**PIP 38:5**

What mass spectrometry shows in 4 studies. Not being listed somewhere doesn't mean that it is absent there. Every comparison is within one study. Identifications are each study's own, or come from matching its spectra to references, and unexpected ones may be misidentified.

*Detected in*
• A549-ACE2 cells (Homo sapiens) — 1 study
• brain (Mus musculus) — 1 study
• colon (Mus musculus) — 1 study
• heart (Mus musculus) — 1 study
• kidney (Mus musculus) — 1 study
• liver (Mus musculus) — 1 study
• lung (Mus musculus) — 1 study
• pancreas (Mus musculus) — 1 study
• skeletal muscle (Mus musculus) — 1 study
• small intestine (Mus musculus) — 1 study
• spleen (Mus musculus) — 1 study
• stomach (Mus musculus) — 1 study
• testis (Mus musculus) — 1 study
• white adipose tissue (Mus musculus) — 1 study
• embryonic fibroblasts (Mus musculus) — 1 study
• cerebral cortex (Mus musculus) — 1 study
• cultured cells (Trypanosoma brucei brucei) — 1 study

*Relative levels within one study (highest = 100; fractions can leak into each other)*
• Mus musculus: brain 100, lung 69, liver 50, kidney 46, down to white adipose tissue 10

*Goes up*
• E13.5 vs E12.5, Mboat7 heterozygous — embryonic brain cortex of C57BL/6N mice — 1.5-fold (n=3)

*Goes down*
• Mboat7 knockout vs heterozygous, at E11.5 — embryonic brain cortex of C57BL/6N mice — 2.4-fold (n=3)
• Mboat7 knockout vs heterozygous, at E12.5 — embryonic brain cortex of C57BL/6N mice — 2.5-fold (n=3)
• neural-specific (Sox1-Cre) Mboat7 knockout vs Sox1-Cre heterozygous, at E12.5 — embryonic brain cortex of C57BL/6N mice — 1.7-fold (n=4)
• Mboat7 knockout vs heterozygous, at E13.5 — embryonic brain cortex of C57BL/6N mice — 2.2-fold (n=6)
• neural-specific (Sox1-Cre) Mboat7 knockout vs Sox1-Cre heterozygous, at E13.5 — embryonic brain cortex of C57BL/6N mice — 1.7-fold (n=3)
• LPIAT1 knockout vs wild type — immortalized mouse embryonic fibroblasts — 3.1-fold (n=8)

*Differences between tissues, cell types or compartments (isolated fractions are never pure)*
• liver vs brain — Mus musculus — 2-fold lower (n=3)
• white adipose tissue vs liver — Mus musculus — 4.7-fold lower (n=3)